**gspd-1 – Glucose-6-phosphate 1-dehydrogenase in Caenorhabditis elegans [Q27464]**

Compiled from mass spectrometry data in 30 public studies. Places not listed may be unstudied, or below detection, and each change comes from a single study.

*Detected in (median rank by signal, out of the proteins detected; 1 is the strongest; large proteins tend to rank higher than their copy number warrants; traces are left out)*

• young adult	rank 490 of 4900 (3 studies, 310 to 840)
• dauer larva	rank 410 of 3100 (1 study)
• whole animal	rank 530 of 4700 (4 studies, 400 to 660)
• larva	rank 550 of 3300 (1 study)
• whole body	rank 720 of 5100 (9 studies, middle half 550 to 1000)
• L4 larva	rank 810 of 3800 (2 studies, 710 to 900)
• whole organism	rank 890 of 4100 (6 studies, 710 to 1200)
• intestine	rank 650 of 2100 (1 study)
• gonad	rank 740 of 2500 (1 study)
• gravid adult	rank 1100 of 3400 (1 study)
• embryo	rank 800 of 1900 (1 study)
• adult worm	rank 960 of 2100 (1 study)

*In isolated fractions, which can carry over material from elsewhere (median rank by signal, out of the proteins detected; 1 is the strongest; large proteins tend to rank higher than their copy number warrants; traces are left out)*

• whole-animal lysate, insoluble fraction	rank 460 of 2700 (1 study)
• whole-animal lysate, soluble fraction	rank 730 of 4000 (1 study)
• whole animal, insoluble fraction	rank 770 of 3900 (1 study)
• L4 larva, mitochondria	rank 1400 of 5900 (1 study)

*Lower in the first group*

• whole adult C. elegans worms | day 5 vs day 1 of adulthood, wild type | 1.6-fold (n=4)

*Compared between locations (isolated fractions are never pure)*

• Caenorhabditis elegans | gonad vs intestine, tissue pooled from five worms | 1.8-fold lower (n=4)